# PUP18 Probable purine permease 18, Arabidopsis thaliana

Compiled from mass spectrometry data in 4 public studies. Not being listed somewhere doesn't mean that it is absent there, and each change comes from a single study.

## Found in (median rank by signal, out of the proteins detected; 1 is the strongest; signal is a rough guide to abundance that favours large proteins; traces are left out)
seedling: no. 2900 of 5000 (2 studies, 2300 to 3400)

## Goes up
Arabidopsis thaliana plants | nitrogen starvation vs control with nitrogen, in atg5 knockout | 8.6x (n=4)
Arabidopsis thaliana plants | nitrogen starvation vs control with nitrogen, in atg8 nine-gene mutant | 12x (n=4)

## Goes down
roots of 11-day-old Arabidopsis thaliana seedlings | 10 mM KNO3 vs 1 mM KNO3, in anac mutant | 2x (n=3)
whole seedlings of Arabidopsis thaliana Col-0 grown 3 days in the dark | 72 h white light vs 0 h (etiolated) | 17x (n=3)
8-day-old dark-grown seedlings of Arabidopsis thaliana | lon1-1 mutant vs wild type Col-0 | 2.6x (n=3)